PATL1, Protein PAT1 homolog 1 in Homo sapiens (entries 1 to 286 of 572)

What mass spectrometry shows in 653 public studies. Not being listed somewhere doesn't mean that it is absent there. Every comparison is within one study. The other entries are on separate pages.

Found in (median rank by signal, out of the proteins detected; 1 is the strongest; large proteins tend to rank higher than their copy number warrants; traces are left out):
- head and neck squamous cell carcinoma tumor; no. 580 of 9200 (1 study)
- JJN-3 cells; no. 1000 of 8400 (1 study)
- GP2d cells; no. 900 of 6200 (1 study)
- OCI-Ly1 cells; no. 1200 of 7900 (1 study)
- PNT1A cells; no. 1100 of 5300 (1 study)
- SNU-423 cells; no. 1300 of 6600 (1 study)
- MDA-MB-231-LM2 cells; no. 1200 of 5600 (1 study)
- cultured breast cell line; no. 1400 of 6900 (1 study)
- LS180 cells; no. 1900 of 11000 (1 study)
- A549-hACE2 cells; no. 1500 of 6700 (1 study)
- Hep3B2.1-7 cells; no. 1500 of 6600 (1 study)
- NCI-H660 cells; no. 1800 of 9500 (1 study)
- A549-hACE2 cells (Homo sapiens with Severe acute respiratory syndrome coronavirus 2); no. 1500 of 6700 (1 study)
- K029A cells; no. 1600 of 6600 (1 study)
- Huh7 cells (Homo sapiens with MERS coronavirus); no. 1600 of 6900 (1 study)
- NCI-H929 cells; no. 1800 of 8500 (1 study)
- 1321N1 cells; no. 2100 of 11000 (1 study)
- cervical squamous cell carcinoma cells; no. 1600 of 6300 (1 study)
- LX-2 cells; no. 1800 of 7300 (2 studies, 1200 to 2300)
- SK-MEL-239 cells; no. 1400 of 4700 (1 study)
- KM12L4a cells; no. 1600 of 5600 (1 study)
- trophectoderm-like cells; no. 2000 of 8600 (1 study)
- bronchial epithelial cells; no. 1600 of 5500 (1 study)
- Ishikawa cells; no. 1600 of 5400 (2 studies, 340 to 2800)
- bronchial epithelial cells (Homo sapiens with Severe acute respiratory syndrome-related coronavirus); no. 1600 of 5400 (1 study)
- iPSC-derived midbrain progenitor cells; no. 1800 of 6700 (1 study)
- HFFF2 cells (Homo sapiens with Human betaherpesvirus 5); no. 1800 of 6800 (1 study)
- osteosarcoma cells; no. 1900 of 7100 (1 study)
- bronchial epithelial cells (Homo sapiens with Severe acute respiratory syndrome coronavirus 2); no. 1700 of 5400 (1 study)
- foreskin fibroblasts; no. 2000 of 7200 (1 study)
- MEL202 R625G-DEG cells; no. 2000 of 7900 (1 study)
- HFFF-TERT fibroblasts (Homo sapiens with Human betaherpesvirus 5); no. 1900 of 7000 (2 studies, 1500 to 2400)
- Flp-In 293 cells; no. 2000 of 7700 (1 study)
- Hs 578T cells; no. 1700 of 5500 (1 study)
- lymphoma cell lines; no. 2200 of 9100 (1 study)
- NALM-6 cells; no. 2100 of 8100 (1 study)
- HCT-15 cells; no. 1700 of 5400 (1 study)
- MNT-1 cells; no. 1800 of 5800 (2 studies, 1400 to 2100)
- intestinal epithelial cell monolayers; no. 1700 of 5500 (1 study)
- NCI-H1568 cells; no. 2000 of 7200 (1 study)
- D283 Med cells; no. 2300 of 9600 (1 study)
- kidney tubular epithelial cells; no. 2300 of 9200 (1 study)
- SKOV3-IP1 cells; no. 2000 of 6300 (1 study)
- embryoid bodies; no. 2100 of 7200 (1 study)
- HFFF-TERT fibroblasts (Homo sapiens with human cytomegalovirus); no. 1900 of 5800 (1 study)
- MDA-MB-468 cells; no. 2000 of 6200 (4 studies, 1100 to 2300)
- iPSC-derived retinal pigment epithelium; no. 2200 of 7600 (1 study)
- glioblastoma cells; no. 2200 of 7200 (3 studies, 1400 to 3800)
- osteoblasts; no. 2100 of 7100 (1 study)
- giant cell tumor of bone cells; no. 2100 of 7000 (1 study)
- THP-1 macrophages (Homo sapiens with Vaccinia virus); no. 2200 of 7200 (1 study)
- RC-K8 cells; no. 2300 of 7800 (1 study)
- Huh7 cells; no. 2200 of 7500 (8 studies, middle half 1900 to 3000)
- SK-MEL-147 cells; no. 2300 of 8000 (1 study)
- cancer cell lines; no. 2200 of 6900 (2 studies, 1500 to 2900)
- colon organoids; no. 2300 of 7500 (1 study)
- SK-BR-3 cells; no. 2000 of 5600 (1 study)
- jejunal enteroids; no. 2200 of 6700 (1 study)
- colorectal cancer organoids; no. 2100 of 6300 (2 studies, 1700 to 2500)
- fibroblasts (Homo sapiens with human cytomegalovirus); no. 2200 of 6600 (1 study)
- SW1463 cells; no. 2500 of 8600 (1 study)
- T-ALL cells; no. 1800 of 4800 (2 studies, 1400 to 2300)
- COR-L24 cells; no. 2500 of 8500 (1 study)
- enteroids; no. 2100 of 6300 (1 study)
- BT-549 cells; no. 2300 of 7200 (2 studies, 2200 to 2400)
- LM2 cells; no. 2300 of 7400 (1 study)
- NCI-H1975 cells; no. 2400 of 7900 (1 study)
- skeletal muscle fibers; no. 1500 of 3200 (1 study)
- fibroblasts (Homo sapiens with Murine respirovirus); no. 2300 of 7300 (1 study)
- SK-OV-3 cells; no. 1800 of 4400 (2 studies, 1400 to 2100)
- BLM cells; no. 2400 of 7700 (1 study)
- LP-1 cells; no. 2500 of 8100 (1 study)
- AC16 cells; no. 2200 of 6500 (2 studies, 1600 to 2800)
- DU145 cells; no. 2200 of 6200 (2 studies, 1800 to 2500)
- Huh7 cells (Homo sapiens with SARS coronavirus); no. 2200 of 6500 (1 study)
- U2OS cells; no. 2200 of 6500 (14 studies, middle half 1700 to 3100)
- MFM223 and MDA-MB-231 cells; no. 2300 of 6900 (1 study)
- SCaBER cells; no. 2000 of 5400 (1 study)
- CHME3 cells; no. 1700 of 3800 (1 study)
- iPSC-derived endothelial cells; no. 2300 of 6700 (1 study)
- MCF10A cells; no. 2400 of 7200 (5 studies, 1700 to 4000)
- MIA PaCa-2 cells; no. 2200 of 6100 (7 studies, 1900 to 3300)
- 1BR3-hTERT cells; no. 2400 of 7400 (1 study)
- HUVEC-CS cells; no. 2200 of 5900 (1 study)
- bone marrow mesenchymal stem cells; no. 2400 of 7100 (1 study)
- A549 cells; no. 2300 of 6700 (22 studies, middle half 2100 to 3000)
- 22Rv1 cells; no. 2100 of 5200 (7 studies, 1600 to 3500)
- QBI-293 cells; no. 2400 of 7000 (1 study)
- KG-1a cells; no. 2200 of 6000 (1 study)
- OECM-1 cells; no. 2400 of 6700 (1 study)
- AC16 cells (Homo sapiens with Severe acute respiratory syndrome coronavirus 2); no. 1900 of 4400 (1 study)
- NT2 cells; no. 2300 of 6100 (2 studies, 960 to 3600)
- U937 cells; no. 2200 of 5800 (5 studies, 1700 to 2800)
- SW480 cells; no. 2500 of 6900 (7 studies, 1900 to 3900)
- A2780 cells; no. 2600 of 7600 (2 studies, 1900 to 3300)
- EA.hy926 cells; no. 2600 of 7900 (2 studies, 2600 to 2700)
- SK-MEL-28 cells; no. 3100 of 11000 (1 study)
- PC-3 and PC-3M cells; no. 1500 of 2600 (1 study)
- olfactory neuroepithelial cells; no. 1600 of 2900 (1 study)
- HaCaT cells (Homo sapiens with Human alphaherpesvirus 1); no. 2300 of 5800 (1 study)
- KBM-7 cells; no. 2600 of 7500 (1 study)
- HaCaT cells; no. 2800 of 8400 (3 studies, 2300 to 3700)
- fibroblasts; no. 2600 of 7300 (3 studies, 2400 to 3700)
- SW620 cells; no. 2500 of 6700 (4 studies, 2100 to 3100)
- lentoid bodies; no. 2900 of 8700 (1 study)
- RKO cells; no. 2500 of 6500 (6 studies, 2100 to 2900)
- pleura; no. 2300 of 5500 (1 study)
- Calu-3 cells (Homo sapiens with Severe acute respiratory syndrome coronavirus 2); no. 2600 of 7400 (4 studies, 2100 to 3600)
- low-grade serous ovarian cancer cells; no. 1800 of 3400 (1 study)
- mesenchymal stem cells; no. 2600 of 6900 (2 studies, 2500 to 2600)
- Merkel cell carcinoma xenograft tumor (Homo sapiens with Mus musculus); no. 3200 of 11000 (1 study)
- A549 cells (Homo sapiens with Influenza B virus); no. 2300 of 5300 (1 study)
- LS174T cells; no. 2100 of 4700 (2 studies, 1800 to 2500)
- SUM159PT cells; no. 2300 of 5600 (5 studies, 1500 to 3700)
- SQ20B cells; no. 1800 of 3200 (1 study)
- MDA-MB-231 cells; no. 2300 of 5600 (25 studies, middle half 1900 to 2500)
- Huh-7 Lunet cells; no. 1600 of 2700 (1 study)
- HFFF-TERT fibroblasts (Homo sapiens with Vaccinia virus); no. 2600 of 6900 (2 studies, 2400 to 2800)
- T47D cells; no. 2400 of 5900 (3 studies, 1700 to 2900)
- Jurkat cells; no. 2600 of 7100 (10 studies, middle half 2300 to 3000)
- A549 cells (Homo sapiens with Influenza A virus); no. 2600 of 7100 (4 studies, 2000 to 3100)
- OPM-2 cells; no. 2800 of 8100 (1 study)
- HFFF-TERT fibroblasts; no. 2600 of 6900 (2 studies, 2500 to 2700)
- U1 cells (Homo sapiens with Human immunodeficiency virus 1); no. 2500 of 6400 (1 study)
- GSC456 glioblastoma stem cells; no. 2600 of 7000 (1 study)
- LS1034 cells; no. 2800 of 7900 (1 study)
- ovarian clear cell carcinoma cells; no. 2500 of 6100 (1 study)
- MelJuSo cells; no. 2600 of 6700 (1 study)
- induced neurons; no. 2800 of 7600 (3 studies, 2600 to 4900)
- H1299 cells; no. 2800 of 7500 (2 studies, 2400 to 3100)
- SNU-C5 cells (Homo sapiens with Escherichia coli); no. 3000 of 9100 (1 study)
- pancreatic cancer cells; no. 2500 of 6300 (3 studies, 2200 to 3400)
- mature monocyte-derived dendritic cells; no. 2000 of 3800 (1 study)
- T24 cells; no. 2900 of 7700 (2 studies, 2300 to 3400)
- BT-20 cells; no. 3000 of 8100 (1 study)
- OCI-AML3 cells; no. 2200 of 4300 (3 studies, 2100 to 3700)
- SW48 cells; no. 1900 of 3400 (1 study)
- CD8+ T cells; no. 1700 of 2600 (1 study)
- skin fibroblasts; no. 2400 of 5100 (4 studies, 1500 to 2800)
- gastric cancer cell lines; no. 2900 of 7500 (1 study)
- PC-3 cells; no. 2800 of 7200 (6 studies, 1500 to 3200)
- SET-2 cells; no. 2500 of 5900 (1 study)
- UM-UC-3 cells; no. 2400 of 5200 (1 study)
- U-87 MG cells; no. 3000 of 7900 (2 studies, 2400 to 3500)
- HEK293 cells; no. 2800 of 7000 (34 studies, middle half 2200 to 3500)
- OVCAR-8 cells; no. 2700 of 6300 (2 studies, 1600 to 3700)
- KGN cells; no. 2200 of 4100 (1 study)
- ERα-CALUX cells; no. 2300 of 4700 (1 study)
- tumor pericytes; no. 2500 of 5600 (1 study)
- HEK293T cells; no. 2700 of 6200 (31 studies, middle half 2200 to 3100)
- fibroblasts (Homo sapiens with Human betaherpesvirus 5); no. 2800 of 6900 (1 study)
- placenta barrier model; no. 2900 of 7000 (1 study)
- urothelial cells (Homo sapiens with BK polyomavirus); no. 3000 of 7500 (1 study)
- tumor; no. 2700 of 6200 (1 study)
- CD8+ CAR-T cells; no. 2700 of 6400 (1 study)
- Patu-T cells; no. 1800 of 2800 (1 study)
- ChiPS4 cells; no. 2100 of 3900 (1 study)
- JeKo-1 cells; no. 2500 of 5500 (1 study)
- A375 cells; no. 2700 of 6100 (11 studies, middle half 2500 to 3600)
- SNU-C5 cells; no. 3100 of 8000 (1 study)
- iPSC-derived cardiomyocyte differentiation culture; no. 2300 of 4400 (1 study)
- DLD-1 cells; no. 2400 of 4600 (7 studies, 1800 to 3500)
- renal proximal tubular epithelial cells (Homo sapiens with BK polyomavirus); no. 3000 of 7500 (1 study)
- LNCaP AI cells; no. 2800 of 6700 (1 study)
- renal proximal tubular epithelial cells; no. 3000 of 7500 (1 study)
- HFF-1 cells (Homo sapiens with Human betaherpesvirus 5); no. 2500 of 5100 (1 study)
- Ewing sarcoma cells; no. 3000 of 7300 (1 study)
- RPTEC/TERT1 cells; no. 2200 of 4000 (1 study)
- NCI-H23 cells; no. 2700 of 6100 (2 studies, 2000 to 3400)
- HT-1080 cells; no. 3200 of 8500 (2 studies, 3200 to 3300)
- HMC3 cells; no. 3200 of 8100 (2 studies, 2900 to 3400)
- A-498 cells; no. 3000 of 7400 (1 study)
- HT-29 cells; no. 3100 of 7500 (5 studies, 1600 to 4800)
- LPS141 cells; no. 2900 of 6600 (1 study)
- cultured cancer cells; no. 3200 of 8300 (1 study)
- TT cells; no. 3200 of 8100 (1 study)
- HFFF2 cells; no. 2900 of 6700 (1 study)
- HEK293 Flp-In cells; no. 3300 of 8400 (1 study)
- epithelial cells; no. 1900 of 2900 (1 study)
- A1847 cells; no. 2400 of 4400 (1 study)
- Mast97 cells; no. 3400 of 8700 (1 study)
- 293T cells; no. 3100 of 7600 (1 study)
- HEK293T cells (Homo sapiens with Severe acute respiratory syndrome coronavirus 2); no. 2600 of 5200 (1 study)
- intestinal organoid monolayers (Homo sapiens with microbial community); no. 2900 of 6300 (1 study)
- LM3 cells; no. 2600 of 5300 (1 study)
- 143B cells; no. 2400 of 4500 (1 study)
- Kasumi-1 cells; no. 2300 of 4200 (3 studies, 1800 to 3700)
- prostate cancer cells; no. 3300 of 8400 (2 studies, 2900 to 3800)
- 293T cells (Homo sapiens with Severe acute respiratory syndrome coronavirus 2); no. 3200 of 7600 (1 study)
- SD-1 cells; no. 2800 of 5700 (1 study)
- melanoma; no. 3100 of 7400 (2 studies, 2700 to 3500)
- RCC4 cells; no. 2900 of 6300 (1 study)
- RS4;11 cells; no. 2800 of 5800 (1 study)
- low-grade serous ovarian carcinoma cell lines; no. 2700 of 5500 (1 study)
- THP-1 macrophages; no. 2700 of 5500 (5 studies, 2000 to 3600)
- MEG-01 cells; no. 3200 of 7400 (1 study)
- SK-MEL-2 cells; no. 3000 of 6600 (1 study)
- hTERT RPE-1 cells; no. 3200 of 7800 (2 studies, 2700 to 3800)
- H441 cells; no. 3200 of 7700 (2 studies, 2600 to 3900)
- HFF-1 cells; no. 2700 of 5400 (3 studies, 2600 to 3000)
- NCI-H292 cells; no. 2800 of 6000 (1 study)
- AsPC-1 cells; no. 2700 of 5300 (2 studies, 2400 to 3000)
- monocyte-derived macrophages; no. 2800 of 5700 (4 studies, 2000 to 3400)
- colorectal tumor; no. 3300 of 8000 (2 studies, 3000 to 3600)
- iPSC-derived neural cells; no. 3400 of 8300 (1 study)
- A549 cells (Homo sapiens with Simian adenovirus Y25 with Severe acute respiratory syndrome coronavirus 2); no. 3000 of 6400 (1 study)
- A549 cells (Homo sapiens with Severe acute respiratory syndrome coronavirus 2); no. 2900 of 6000 (2 studies)
- urothelial cells; no. 3200 of 7500 (1 study)
- N/TERT keratinocytes; no. 2600 of 4700 (1 study)
- MOLT-4 cells; no. 2800 of 5600 (2 studies, 2500 to 3100)
- bone marrow plasma cells; no. 2900 of 5900 (1 study)
- HAP1 cells; no. 3200 of 7100 (9 studies, middle half 2800 to 3800)
- KM12 cells; no. 2800 of 5500 (2 studies, 2400 to 3100)
- A673 cells; no. 2900 of 5900 (2 studies, 2600 to 3200)
- Huh7 cells (Homo sapiens with Severe acute respiratory syndrome coronavirus 2); no. 2900 of 5900 (2 studies, 2700 to 3000)
- OKF6/TERT1 cells; no. 2400 of 4100 (1 study)
- BT40 cells; no. 2600 of 4600 (1 study)
- MAST109 cells; no. 3500 of 8700 (1 study)
- neural stem cells; no. 3500 of 8400 (2 studies, 3200 to 3800)
- MM.1S cells; no. 3000 of 6400 (6 studies, 1800 to 4100)
- THP-1 cells (Homo sapiens with Mycobacterium marinum); no. 2100 of 3100 (1 study)
- T cells; no. 2600 of 4800 (4 studies, 2500 to 3100)
- GAMG cells; no. 3200 of 7000 (2 studies, 3000 to 3300)
- B cells; no. 2600 of 4900 (2 studies, 1500 to 3800)
- OV81.2 cells; no. 3200 of 7200 (1 study)
- KM12C cells; no. 3200 of 6800 (1 study)
- Mono-Mac-6 cells; no. 3000 of 6000 (1 study)
- TIG-3 cells; no. 3100 of 6700 (1 study)
- KM12SM cells; no. 3100 of 6700 (1 study)
- skin tumor; no. 3100 of 6500 (1 study)
- embryonic stem cells; no. 3500 of 8100 (4 studies, 2200 to 4800)
- right atrium; no. 2800 of 5300 (1 study)
- Panc-1 cells; no. 3100 of 6600 (5 studies, 2600 to 4200)
- MM6 cells; no. 3000 of 5900 (1 study)
- MV4-11 cells; no. 3200 of 6700 (4 studies, 2400 to 3900)
- K562 cells; no. 3200 of 6500 (18 studies, middle half 2800 to 3700)
- HLE-B3 cells; no. 2700 of 4600 (1 study)
- THP-1 cells; no. 3000 of 6100 (10 studies, middle half 2700 to 3100)
- BT-474 cells; no. 3000 of 5800 (4 studies, 1200 to 3300)
- MRC-5 cells (Homo sapiens with Simian adenovirus Y25 with Severe acute respiratory syndrome coronavirus 2); no. 3000 of 5900 (1 study)
- transplanted colon organoids; no. 2700 of 4700 (1 study)
- SCC61 cells; no. 2300 of 3300 (1 study)
- NB1 cells; no. 3600 of 8300 (2 studies, 3200 to 3900)
- mesangial cells; no. 3200 of 6800 (1 study)
- cancer-associated fibroblasts; no. 3200 of 6700 (2 studies, 2800 to 3600)
- glioma stem cells; no. 3600 of 8500 (2 studies, 2700 to 4500)
- A431/CCKBR cells; no. 2300 of 3500 (1 study)
- Panc 10.05 cells; no. 2900 of 5500 (1 study)
- Ramos cells; no. 3200 of 6700 (2 studies, 3100 to 3400)
- UT-7 cells; no. 3000 of 5900 (1 study)
- H460 cells; no. 3200 of 6500 (1 study)
- blood; no. 2300 of 3400 (1 study)
- blood neutrophils; no. 2700 of 4500 (3 studies, 2600 to 2700)
- OE33 cells; no. 2900 of 5500 (1 study)
- EGI-1 cells; no. 3000 of 5800 (1 study)
- MRC-5 cells; no. 3100 of 5900 (1 study)
- SU.86.86 cells; no. 3600 of 7900 (1 study)
- iPSC-derived macrophages; no. 3400 of 7200 (2 studies, 3100 to 3800)
- colorectal adenoma; no. 3200 of 6300 (2 studies, 3000 to 3300)
- A549-ACE2 cells (Homo sapiens with Severe acute respiratory syndrome coronavirus 2); no. 3000 of 5700 (3 studies, 2900 to 3500)
- T-REx-293 cells; no. 3400 of 7100 (2 studies, 2600 to 4200)
- SW1990 cells; no. 3400 of 7000 (1 study)
- EBC-1 cells; no. 3400 of 7100 (1 study)
- KYSE-270 cells; no. 3700 of 8300 (1 study)
- NCI-H2030 cells; no. 3000 of 5600 (2 studies, 3000 to 3100)
- HMy2.C1R cells; no. 3500 of 7700 (1 study)
- SH-SY5Y cells; no. 3700 of 8400 (9 studies, middle half 3100 to 3700)
- HCCLM3 cells; no. 3100 of 5800 (1 study)
- CD4+CCR6+ T cells; no. 2900 of 5000 (1 study)
- BxPC-3 cells; no. 2400 of 3400 (2 studies, 2300 to 2400)
- stem cell-derived cerebral organoids; no. 3000 of 5600 (1 study)
- SaOS-2 cells; no. 3400 of 7000 (1 study)
- HL-60 cells; no. 3100 of 5900 (1 study)
- Calu-3 cells; no. 3500 of 7400 (2 studies, 3000 to 4100)
- colon goblet cells; no. 3400 of 6800 (1 study)
- NB4 cells; no. 2900 of 4900 (2 studies, 2300 to 3400)
- THP-1 cells (Homo sapiens with Semliki Forest virus); no. 2900 of 4900 (1 study)
- cortical organoids; no. 3000 of 5500 (2 studies, 2900 to 3200)
- keratinocytes; no. 2700 of 4300 (3 studies, 2500 to 3100)
- MCF-7 cells; no. 3500 of 7200 (13 studies, middle half 3000 to 4300)
- H4 cells; no. 2900 of 5100 (1 study)
- induced pluripotent stem cells; no. 3600 of 7800 (11 studies, middle half 2500 to 3800)
- SK-N-BE(2) cells; no. 3300 of 6600 (2 studies, 3000 to 3700)
- Ewing sarcoma xenograft tumors (Homo sapiens with Mus musculus); no. 3100 of 5600 (1 study)
- PSN1 cells; no. 3900 of 8900 (1 study)
- KG-1 cells; no. 3200 of 6000 (1 study)